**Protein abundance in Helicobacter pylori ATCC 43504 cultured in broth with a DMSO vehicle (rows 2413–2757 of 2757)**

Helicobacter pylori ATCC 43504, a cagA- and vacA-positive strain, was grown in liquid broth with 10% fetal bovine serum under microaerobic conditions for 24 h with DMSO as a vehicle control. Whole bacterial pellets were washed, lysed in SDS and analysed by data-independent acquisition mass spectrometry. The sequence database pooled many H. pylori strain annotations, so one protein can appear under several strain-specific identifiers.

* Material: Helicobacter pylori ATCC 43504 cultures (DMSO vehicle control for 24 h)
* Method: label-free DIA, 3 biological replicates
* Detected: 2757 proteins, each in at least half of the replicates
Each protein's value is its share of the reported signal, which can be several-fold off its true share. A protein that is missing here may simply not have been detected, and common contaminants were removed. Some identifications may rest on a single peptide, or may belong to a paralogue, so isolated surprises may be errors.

Rank	Gene name	Description	Amount (ppm)	Detected in
2413	N199_04190	Peptidase	1.2	2/3
2414	C2R88_01105	3-oxoacyl-[acyl-carrier-protein] reductase	1.2	3/3
2415	BB432_07995	SabA N-terminal extracellular adhesion domain-containing protein	1.2	3/3
2416	F7195_04505	TonB-dependent receptor	1.2	3/3
2417	B0X28_00905	ABC transporter ATP-binding protein	1.2	3/3
2418	D8X81_08315	Phosphatase PAP2 family protein	1.2	2/3
2419	N409_03405	site-specific DNA-methyltransferase (adenine-specific)	1.2	2/3
2420	NY40_0652	NADH-ubiquinone oxidoreductase subunit	1.2	3/3
2421	HPATCC43504_00726	Type IV secretion system apparatus protein Cag3	1.1	3/3
2422	HELPY_1260	Glycosyltransferase	1.1	2/3
2423	HPATCC43504_00516	Thiamine diphosphokinase	1.1	3/3
2424	HPATCC43504_00561	Glycosyltransferase RgtA/B/C/D-like domain-containing protein	1.1	3/3
2425	HMPREF0462_1487	Outer membrane protein	1.1	3/3
2426	EC543_02050	Uncharacterized protein	1.1	3/3
2427	A0A1V0CM76	BabA	1.1	3/3
2428	senX3	histidine kinase	1.1	3/3
2429	penA	Penicillin-binding protein 2	1.1	3/3
2430	HPAKL86_04605	Hof family outer membrane protein	1.1	3/3
2431	hypD1	Hydrogenase expression/formation protein hypD2	1	2/3
2432	ATCC43526_ICEHptfs3_22	DUF3519 domain-containing protein	1	3/3
2433	HPATCC43504_01030	Lipoprotein	1	3/3
2434	HPG27_1018	Alpha-(1,3)-fucosyltransferase	1	3/3
2435	HPATCC43504_01431	Uncharacterized protein	1	3/3
2436	F7218_04630	TonB-dependent receptor family protein	1	3/3
2437	glyS	Glycine--tRNA ligase beta subunit	1	2/3
2438	DB721_08235	DNA 3'-5' helicase	1	3/3
2439	HPHPH36_0961	Putative Outer membrane protein	0.99	3/3
2440	ACM37_03480	ABC transporter	0.99	3/3
2441	hinDIIM	site-specific DNA-methyltransferase (adenine-specific)	0.98	3/3
2442	HPHPH23_0931	Endoribonuclease L-PSP, putative	0.97	3/3
2443	F7195_01280	succinate dehydrogenase	0.97	3/3
2444	HP_0334	Putative pre-16S rRNA nuclease	0.96	3/3
2445	hofE	Outermembrane protein HofE	0.96	3/3
2446	EC518_07360	valine--tRNA ligase	0.95	3/3
2447	motB	Flagellar motor protein MotB	0.95	3/3
2448	BGL64_07235	Integral membrane protein	0.94	2/3
2449	AA973_01165	Cytochrome C oxidase subunit III	0.92	3/3
2450	BB399_00935	Outer membrane protein	0.92	3/3
2451	OUO_1307	histidine kinase	0.91	3/3
2452	waaA_1	3-deoxy-D-manno-octulosonic acid transferase	0.89	3/3
2453	HPIN_06370	site-specific DNA-methyltransferase (adenine-specific)	0.89	3/3
2454	ECC19_03360	Hemolysin	0.89	2/3
2455	rnpA	Ribonuclease P protein component	0.88	3/3
2456	ECC23_08040	TolC family protein	0.87	3/3
2457	bioB	Biotin synthase	0.86	3/3
2458	dapD	2,3,4,5-tetrahydropyridine-2-carboxylate N-succinyltransferase	0.86	3/3
2459	B0X69_05175	Flagellar basal body rod protein FlgB	0.85	3/3
2460	HPATCC43504_01519	Helicobacter outer membrane protein	0.85	3/3
2461	ccoS	Cbb3-type cytochrome oxidase assembly protein CcoS	0.83	2/3
2462	flgI	Flagellar P-ring protein	0.83	3/3
2463	fokIM_3	site-specific DNA-methyltransferase (adenine-specific)	0.81	3/3
2464	HPATCC43504_01003	YgjP-like metallopeptidase domain-containing protein	0.8	3/3
2465	EPC71_06765	Gfo/Idh/MocA family oxidoreductase	0.79	3/3
2466	C2R72_00415	S-ribosylhomocysteine lyase	0.78	3/3
2467	HPB8_794	Tumor necrosis factor alpha-inducing protein	0.77	3/3
2468	HPAKL86_03440	ATP-binding protein	0.77	3/3
2469	BGL68_01770	Transcription termination factor Rho	0.76	3/3
2470	L932_05260	Membrane protein	0.75	3/3
2471	EPC80_05630	GTP-binding protein	0.75	2/3
2472	L931_01190	Lauroyl acyltransferase	0.74	3/3
2473	HPATCC43504_01603	Bacterial mobilization protein	0.73	3/3
2474	EPC84_01355	Polysaccharide deacetylase	0.72	2/3
2475	HPPC_03940	Aconitate hydratase B	0.72	3/3
2476	B0X60_07770	Competence protein ComGF	0.71	3/3
2477	BB424_00700	RDD family protein	0.71	3/3
2478	DB721_09950	Methionine biosynthesis PLP-dependent protein	0.7	3/3
2479	AM496_05415	Recombinase RecO	0.7	3/3
2480	murJ	Probable lipid II flippase MurJ	0.67	3/3
2481	B0X40_07910	Conjugal transfer protein	0.67	3/3
2482	EPC71_05475	ABC transporter ATP-binding protein	0.67	2/3
2483	EPC71_03415	Small ribosomal subunit protein bS1	0.66	3/3
2484	BB413_00915	Neuraminyllactose-binding hemagglutinin	0.66	3/3
2485	EPC72_01105	NUDIX hydrolase	0.65	3/3
2486	BGL64_06100	Periplasmic protein	0.64	3/3
2487	L932_06805	Large ribosomal subunit protein uL4	0.63	3/3
2488	HPSJM_03020	Tumor necrosis factor alpha-inducing protein	0.62	3/3
2489	B0X40_02360	Small ribosomal subunit protein bS1	0.62	3/3
2490	RGC48_04520	HNH endonuclease	0.61	3/3
2491	F7207_06485	Type II restriction endonuclease	0.61	3/3
2492	L933_00350	Tumor necrosis factor alpha-inducing protein	0.61	3/3
2493	HPHPH18_1116	DUF342 domain-containing protein	0.6	3/3
2494	DB721_05020	Outer membrane protein	0.59	3/3
2495	B0X57_05965	IS701 family transposase	0.57	2/3
2496	BZK19_03890	Outer membrane protein	0.56	3/3
2497	fabB	3-oxoacyl-[acyl-carrier-protein] synthase 2	0.56	3/3
2498	map	Methionine aminopeptidase	0.55	3/3
2499	EC578_06305	Pyridoxal phosphate homeostasis protein	0.55	2/3
2500	B0X33_02585	Catalase	0.54	2/3
2501	DD767_03790	Uncharacterized protein	0.53	3/3
2502	def	Peptide deformylase	0.53	3/3
2503	hopH	Outer membrane protein	0.52	3/3
2504	HPSA_04805	3-deoxy-D-manno-octulosonic acid transferase	0.52	3/3
2505	DD756_04200	Metalloprotease	0.51	3/3
2506	B0X54_06940	CopG family transcriptional regulator	0.51	3/3
2507	HPHPP13B_1426	ABC transporter family protein	0.5	3/3
2508	bsp6IM	Cytosine-specific methyltransferase	0.5	3/3
2509	fecA_2	Fe(3+) dicitrate transport protein FecAprecursor	0.48	2/3
2510	P741_004730	Fibronectin type III domain-containing protein	0.48	3/3
2511	EC518_11640	Chemotaxis protein	0.48	3/3
2512	lys1	Saccharopine dehydrogenase	0.48	3/3
2513	L935_05005	TonB-dependent receptor	0.46	3/3
2514	HPHPA26_1291	DUF874 family protein	0.46	3/3
2515	HPHPP11B_0356	Glutathionylspermidine synthase family protein	0.46	3/3
2516	infB	Translation initiation factor IF-2	0.46	3/3
2517	hemA	Glutamyl-tRNA reductase	0.45	3/3
2518	EC578_06545	Outer membrane beta-barrel protein	0.44	3/3
2519	HK440_07045	Tetratricopeptide repeat protein	0.44	2/3
2520	haeIIIM_1	Cytosine-specific methyltransferase	0.44	2/3
2521	vacA	Vacuolating cytotoxin autotransporter	0.43	3/3
2522	BB388_05700	Neuraminyllactose-binding hemagglutinin	0.42	3/3
2523	DDP37_07895	Flagella basal body P-ring formation protein FlgA	0.42	2/3
2524	cag1	Cag pathogenicity island protein 1	0.42	3/3
2525	B0X61_04845	SabA N-terminal extracellular adhesion domain-containing protein	0.41	3/3
2526	B0X31_05640	Uncharacterized protein	0.41	2/3
2527	EC518_03360	Acyl-CoA thioesterase	0.41	3/3
2528	HPSA_02190	Putative zinc protease	0.4	2/3
2529	taqIM	site-specific DNA-methyltransferase (adenine-specific)	0.4	3/3
2530	DDP57_05400	Copper-transporting ATPase	0.4	2/3
2531	HPNQ4044_1036	Periplasmic protein	0.39	3/3
2532	HPSA50_0285	Uncharacterized protein	0.39	3/3
2533	L931_06950	Thioredoxin reductase	0.39	3/3
2534	ECC34_03410	Peptidase	0.39	3/3
2535	HPG27_1431	Saccharopine dehydrogenase	0.38	3/3
2536	DDP42_06505	Copper resistance outer membrane protein CrdB	0.37	3/3
2537	acpP	Acyl carrier protein	0.37	3/3
2538	L931_00020	Chemotaxis protein	0.37	3/3
2539	BB424_03890	Uncharacterized protein	0.36	3/3
2540	virB11	VirB11 type IV secretion ATPase	0.36	2/3
2541	HMPREF0462_1058	Molybdopterin guanine dinucleotide-containing S/N-oxide reductase	0.36	2/3
2542	HPATCC43504_00608	DUF874 family protein	0.36	3/3
2543	EDC13_04720	ABC transporter substrate-binding protein	0.36	3/3
2544	ECB91_06000	Uncharacterized protein	0.36	3/3
2545	acsA	Acetyl-coenzyme A synthetase	0.34	2/3
2546	HMPREF1401_00168	Purine nucleoside phosphorylase	0.34	3/3
2547	HPATCC43504_00434	Outer membrane protein	0.34	3/3
2548	BB406_06890	Recombination protein RecO	0.32	3/3
2549	BZK22_02480	Riboflavin synthase	0.31	3/3
2550	murI	Glutamate racemase	0.31	2/3
2551	HPNQ4053_1703	Uncharacterized protein	0.31	3/3
2552	HPATCC43504_00759	Uncharacterized protein	0.3	3/3
2553	BW246_08490	Peroxidase	0.3	2/3
2554	HPATCC43504_01157	GTP-binding protein Der	0.3	3/3
2555	cpn60	60 kDa chaperonin	0.29	3/3
2556	HPATCC43504_00134	DUF1524 domain-containing protein	0.28	3/3
2557	N871_06320	Membrane protein	0.28	3/3
2558	EPC80_02980	Agmatine deiminase	0.27	2/3
2559	F7214_04315	Outer membrane beta-barrel protein	0.27	2/3
2560	HMPREF1399_00983	Bacterial conjugation TrbI-like protein	0.27	3/3
2561	HELPY_0016	Lipoprotein	0.27	3/3
2562	glk	Glucokinase	0.26	3/3
2563	NY40_0984	Alpha-ketoglutarate permease	0.26	3/3
2564	ECB91_05880	Uncharacterized protein	0.26	3/3
2565	L931_07290	Sigma-54 factor interaction domain-containing protein	0.25	3/3
2566	waaA	3-deoxy-D-manno-octulosonic acid transferase	0.25	3/3
2567	AM496_05755	SAM-dependent methyltransferase	0.24	3/3
2568	RGC48_05110	Uncharacterized protein	0.24	3/3
2569	BZK24_06220	MFS transporter	0.24	2/3
2570	NCTC12823_00205	Restriction endonuclease	0.23	2/3
2571	cag7	Cag pathogenicity island protein 7	0.23	3/3
2572	BB399_00635	L-glutamate gamma-semialdehyde dehydrogenase	0.23	3/3
2573	trxA	Thioredoxin	0.23	3/3
2574	HPATCC43504_00966	Uncharacterized protein	0.23	3/3
2575	HPHPP15B_1454	Uncharacterized protein	0.22	3/3
2576	EPC80_00355	2-oxoacid:ferredoxin oxidoreductase subunit alpha	0.22	3/3
2577	HPHPH18_1033	Ubiquitin-protein ligase	0.22	3/3
2578	HPHPP26_1681	Putative cobalt-zinc-cadmium resistance protein	0.22	2/3
2579	HPSA_07035	Anaphase-promoting protein	0.22	2/3
2580	N402_08100	Outer membrane protein	0.21	3/3
2581	EC565_07315	site-specific DNA-methyltransferase (adenine-specific)	0.21	2/3
2582	EC518_07775	Leucyl aminopeptidase	0.21	3/3
2583	HK440_05830	Molybdopterin guanine dinucleotide-containing S/N-oxide reductase	0.21	2/3
2584	DDP44_06525	Uncharacterized protein	0.21	3/3
2585	HPSA20_1608	Type I restriction modification DNA specificity domain protein	0.21	3/3
2586	EC518_12320	glutamine synthetase	0.21	3/3
2587	L931_04105	Superoxide dismutase	0.21	3/3
2588	hflC	Membrane protein	0.21	3/3
2589	hofH	Outer membrane beta-barrel protein HofH	0.2	2/3
2590	EC517_02440	Restriction endonuclease subunit S	0.2	3/3
2591	N202_04805	NADP-dependent alcohol dehydrogenase	0.2	3/3
2592	BCM300_00448	Oligoendopeptidase F (PepF)	0.2	3/3
2593	DDP37_07705	TonB-dependent receptor	0.2	3/3
2594	HPG27_1024	Outer membrane protein	0.19	2/3
2595	A0A3G1LYH9	DNA topoisomerase	0.19	3/3
2596	N409_08530	Peptidoglycan-binding protein	0.19	3/3
2597	BB436_03300	ATP F0F1 synthase subunit B	0.19	3/3
2598	cag2	Cag pathogenicity island protein Epsilon	0.19	3/3
2599	lolD_1	Lipoprotein-releasing system ATP-binding proteinLolD	0.19	2/3
2600	HPK21_00645	Uncharacterized protein	0.18	2/3
2601	EC517_00635	Uncharacterized protein	0.18	3/3
2602	thrS	Threonine--tRNA ligase	0.18	2/3
2603	chePep	Chemotaxis regulatory protein ChePep	0.17	3/3
2604	mqnC	Cyclic dehypoxanthine futalosine synthase	0.17	3/3
2605	HPSA50_1192	Ferritin	0.17	3/3
2606	C2R88_02540	Pantothenate kinase	0.16	3/3
2607	BW246_09220	SabA N-terminal extracellular adhesion domain-containing protein	0.16	3/3
2608	BZK24_04480	Acetyl-CoA acetyltransferase	0.16	3/3
2609	BB424_03375	Type VII secretion protein	0.16	3/3
2610	HPSH169_02350	Uncharacterized protein	0.16	3/3
2611	C2R50_03800	Peroxidase	0.16	3/3
2612	NCTC12823_01506	site-specific DNA-methyltransferase (adenine-specific)	0.16	3/3
2613	RGC63_03785	Acetyl-CoA C-acetyltransferase	0.16	3/3
2614	HPATCC43504_01181	DHH family protein	0.15	2/3
2615	F7220_02820	Uncharacterized protein	0.15	3/3
2616	N408_01790	DNA processing protein DprA	0.15	2/3
2617	fecA1	Iron III dicitrate transport protein	0.15	3/3
2618	virB4_1	Type IV secretion system protein virB4	0.15	2/3
2619	AA977_04070	50S ribosomal protein L22	0.15	3/3
2620	cadA	Cadmium-translocating P-type ATPase	0.15	3/3
2621	hopQ		0.15	3/3
2622	cpdB	2',3'-cyclic-nucleotide 2'-phosphodiesterase	0.15	3/3
2623	GZ76_04455	Hydrogenase assembly protein HupF	0.14	3/3
2624	N403_05695	Fructose-bisphosphate aldolase	0.14	3/3
2625	virD2_2	Relaxase	0.14	3/3
2626	RGC63_08710	Amidohydrolase family protein	0.14	3/3
2627	dapA	4-hydroxy-tetrahydrodipicolinate synthase	0.14	3/3
2628	N408_04480	L-glutamate gamma-semialdehyde dehydrogenase	0.13	2/3
2629	pgi	Glucose-6-phosphate isomerase	0.13	2/3
2630	DD741_00815	L-glutamate gamma-semialdehyde dehydrogenase	0.13	3/3
2631	HPATCC43504_00287	HTH HARE-type domain-containing protein	0.13	3/3
2632	guaC	GMP reductase	0.13	3/3
2633	HPSA20_0855	TonB-dependent Receptor Plug domain protein	0.13	2/3
2634	rpe	Ribulose-phosphate 3-epimerase	0.13	3/3
2635	N407_06440	Lipooligosaccharide 5G8 epitope biosynthesis-associated protein (Lex2B)	0.12	2/3
2636	N402_07380	Fumarase C C-terminal domain-containing protein	0.12	3/3
2637	F7219_04475	NAD(P)H-dependent oxidoreductase	0.12	3/3
2638	HPHPH5B_0268		0.12	3/3
2639	HPIN_00615	DUF1104 domain-containing protein	0.12	3/3
2640	N871_05305	Flagellar biosynthesis protein FlhF	0.12	3/3
2641	C2R72_03785	DNA topoisomerase	0.11	3/3
2642	hopN-2	Outer membrane protein HopN2	0.11	3/3
2643	HPHPA9_1029	Cag pathogenicity island protein	0.11	3/3
2644	HPHPH5B_1098	TonB-dependent Receptor Plug domain protein	0.11	2/3
2645	EC574_07760	ATPase	0.11	3/3
2646	HPPC_00545	Cysteine synthetase	0.1	3/3
2647	kdsB	3-deoxy-manno-octulosonate cytidylyltransferase	0.1	2/3
2648	hopL	Outer membrane protein HopL	0.099	3/3
2649	rplL	Large ribosomal subunit protein bL12	0.096	3/3
2650	HPPC_01145	Outer membrane protein HopN	0.096	3/3
2651	HPSH169_05840	Outer membrane protein	0.089	3/3
2652	HPSA_06310	Heptosyltransferase	0.087	3/3
2653	F7221_02915	Dihydroneopterin aldolase	0.085	3/3
2654	cfaS	Cyclopropane fatty acid synthase	0.083	3/3
2655	BB406_04155	3-methyladenine DNA glycosylase	0.083	3/3
2656	U064_1434	Outer membrane protein HorI	0.082	3/3
2657	EC518_06790	Aspartate ammonia-lyase	0.082	2/3
2658	EC518_07750	Tumor necrosis factor alpha-inducing protein	0.081	3/3
2659	EPC80_03670	M3 family oligoendopeptidase	0.081	3/3
2660	F7218_06345	Peptidyl-prolyl cis-trans isomerase	0.08	2/3
2661	EPC80_02775	Outer membrane protein	0.078	3/3
2662	BB413_06380	Amino acid ABC transporter	0.077	3/3
2663	xerD	Tyrosine recombinase XerH	0.077	3/3
2664	purA	Adenylosuccinate synthetase	0.077	3/3
2665	N199_05075	Lipopolysaccharide biosynthesis protein	0.077	2/3
2666	BB425_06580	AI-2E family transporter	0.074	2/3
2667	B0X55_03670	site-specific DNA-methyltransferase (adenine-specific)	0.074	3/3
2668	K750_00555	Nucleotidyl transferase AbiEii/AbiGii toxin family protein	0.074	2/3
2669	HPYLPMSS1_00390	3',5'-cyclic-nucleotide phosphodiesterase	0.073	3/3
2670	F7218_01905	Type-2 restriction enzyme	0.072	3/3
2671	DD741_00175	Polymer-forming cytoskeletal family protein	0.071	2/3
2672	HPB8_535	Nucleotidyl transferase AbiEii/AbiGii toxin family protein	0.07	3/3
2673	N411_04065	Preprotein translocase subunit YajC	0.069	3/3
2674	HPSA50_0539	Bacterial extracellular solute-binding s, 3 family protein	0.069	3/3
2675	BB432_05570	Molybdenum cofactor biosynthesis protein MoaE	0.068	3/3
2676	HPHPP2_1333	Outer membrane protein family protein	0.068	3/3
2677	L933_01750	Membrane protein	0.067	3/3
2678	RGC63_07250	Zinc ABC transporter substrate-binding protein	0.067	3/3
2679	N407_02010	D-lactate dehydrogenase (cytochrome)	0.066	2/3
2680	BZK18_07515	Alcohol dehydrogenase	0.065	3/3
2681	N407_03835	NodB homology domain-containing protein	0.064	3/3
2682	AA977_05165	ATP synthase F0 subunit 8	0.063	3/3
2683	HPPC18_01105	Nitrogen fixation protein NifU	0.062	3/3
2684	N199_05995	Tryptophan synthase subunit alpha	0.061	2/3
2685	moeZ	Adenylyltransferase/ sulfurtransferaseMoeZ	0.06	3/3
2686	L933_04225	Hydrogenase assembly protein HupF	0.06	3/3
2687	BGL68_00575	Probable membrane transporter protein	0.059	3/3
2688	L931_06030	Uncharacterized protein	0.058	2/3
2689	HPATCC43504_01209	Periplasmic protein	0.058	3/3
2690	BZK19_01705	SabA N-terminal extracellular adhesion domain-containing protein	0.057	2/3
2691	BB424_04095	Outer inflammatory protein OipA	0.056	2/3
2692	ATCC43526_ICEHptfs3_24	Competence protein	0.055	3/3
2693	D8X81_03940	DUF697 domain-containing protein	0.055	3/3
2694	HPATCC43504_01009	SAM-dependent methyltransferase	0.054	3/3
2695	HPKE_02190	Outer membrane protein Omp2	0.054	3/3
2696	DB721_06185	SabA N-terminal extracellular adhesion domain-containing protein	0.052	3/3
2697	F7218_05535	Amino acid ABC transporter permease	0.052	3/3
2698	lspA	Lipoprotein signal peptidase	0.051	2/3
2699	AA977_06790	Purine nucleoside phosphorylase	0.048	3/3
2700	B0X29_00885	Exonuclease	0.048	2/3
2701	F7219_06335	GIY-YIG nuclease family protein	0.047	3/3
2702	JQ491_03955	ABC transporter ATP-binding protein	0.046	2/3
2703	L930_00750	Tr-type G domain-containing protein	0.046	3/3
2704	vacA_4	Vacuolating cytotoxin autotransporter	0.046	3/3
2705	GZ76_06325	Sodium:calcium antiporter	0.045	3/3
2706	putA	L-glutamate gamma-semialdehyde dehydrogenase	0.043	3/3
2707	P741_003815	L-glutamate gamma-semialdehyde dehydrogenase	0.043	3/3
2708	F7190_05695	2-oxoglutarate synthase subunit alpha	0.039	3/3
2709	EC574_01140	Outer membrane family protein	0.039	2/3
2710	N402_00295	Urease accessory protein UreG	0.038	3/3
2711	EC553_03415	Acetyl-CoA C-acetyltransferase	0.038	3/3
2712	L932_02955	Succinyl-CoA:3-ketoacid-CoA transferase	0.038	3/3
2713	BB406_01635	Catalase	0.037	2/3
2714	HPSA20_1178	Glycosyl transferase 8 family protein	0.037	2/3
2715	ureA	Urease subunit alpha	0.037	3/3
2716	AA977_06335	Peptidyl-prolyl cis-trans isomerase	0.035	3/3
2717	HPATCC43504_00814	Glycosyltransferase family 25	0.035	2/3
2718	BZK18_01335	Flagellar biosynthetic protein FliR	0.034	3/3
2719	HPSA50_1718	Uncharacterized protein	0.034	3/3
2720	HPHPH23_0551	Poly E-rich protein	0.033	3/3
2721	aroC	Chorismate synthase	0.032	3/3
2722	OUI_0790	Putative 3'-5' exonuclease	0.032	2/3
2723	HPSH169_01480	Type II restriction enzyme	0.031	2/3
2724	HMPREF0462_0507	Oligoendopeptidase, pepF/M3 family	0.031	2/3
2725	EPC80_05250	Polyprenyl synthetase family protein	0.03	2/3
2726	HPSA50_0993	RelA/SpoT family protein	0.03	3/3
2727	HPHPP2_0060	LPS export ABC transporter periplasmic protein LptC	0.03	2/3
2728	zwf	Glucose-6-phosphate 1-dehydrogenase	0.029	2/3
2729	hofA	Outer membrane protein	0.029	2/3
2730	mrp	Iron-sulfur cluster carrier protein	0.029	3/3
2731	NCTC13345_00278	Uncharacterized protein	0.028	3/3
2732	I6944_00720	YceI family protein	0.028	2/3
2733	I6944_02945	SAM-dependent DNA methyltransferase	0.025	3/3
2734	C2R55_03960	Outer membrane protein HefG	0.024	3/3
2735	adh	Alcohol dehydrogenase	0.022	3/3
2736	B0X44_05335	Chemotaxis protein	0.022	3/3
2737	HPHPH6_0894	Transposase IS200-like domain-containing protein	0.021	3/3
2738	DD776_02565	Uncharacterized protein	0.021	2/3
2739	HPSA50_0443	DNA polymerase III, delta subunit	0.02	3/3
2740	B0X33_08230	Conjugal transfer protein TrbL	0.02	3/3
2741	EDB75_05510	TolC family protein	0.02	3/3
2742	pepF	Oligoendopeptidase F	0.02	3/3
2743	sabA	SabA	0.02	3/3
2744	trpF	Multifunctional fusion protein	0.019	2/3
2745	repA	Replication A protein	0.018	3/3
2746	N203_00500	Beta-1,4-N-acetylgalactosamyltransferase	0.018	3/3
2747	CV728_07775	SabA N-terminal extracellular adhesion domain-containing protein	0.018	2/3
2748	DDP37_08165	Uncharacterized protein	0.017	2/3
2749	C2R55_03070	Vacuolating cytotoxin autotransporter	0.017	2/3
2750	OUC_0352	Probable transcriptional regulatory protein OUC_0352	0.016	3/3
2751	nqoJ	NADH-quinone oxidoreductase subunit J	0.016	3/3
2752	amiE	Aliphatic amidase	0.016	2/3
2753	thrS	Threonine--tRNA ligase	0.014	3/3
2754	GZ76_03815	Ligand-gated channel	0.014	2/3
2755	B0X31_05730	Peptidylprolyl isomerase	0.013	2/3
2756	HPSA50_0534	Outer membrane family protein	0.011	2/3
2757	L931_09145	urease	0.0092	2/3